5575242 – Uncharacterized protein, Aedes aegypti [Q16PA5]

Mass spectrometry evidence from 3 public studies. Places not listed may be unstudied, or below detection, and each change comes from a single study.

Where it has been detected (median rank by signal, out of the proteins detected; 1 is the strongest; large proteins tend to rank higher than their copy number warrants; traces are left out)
• larva [rank 130 of 860 (1 study)]
• adult female [rank 110 of 450 (1 study)]
• midgut [rank 460 of 2900 (1 study)]
• embryo (Aedes aegypti with Wolbachia pipientis) [rank 400 of 1000 (1 study)]
• testis (Aedes aegypti with Wolbachia pipientis) [rank 740 of 2400 (1 study)]